# BMP 38:2

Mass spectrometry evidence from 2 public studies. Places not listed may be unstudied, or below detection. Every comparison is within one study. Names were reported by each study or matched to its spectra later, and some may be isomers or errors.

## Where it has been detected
BT-549 cells (Homo sapiens) | 1 study
cortical neurons (Mus musculus) | 1 study

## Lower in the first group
ACSL1 siRNA vs non-targeting siRNA, both with vehicle, in human BT-549 breast cancer cells: 1.7-fold (n=3)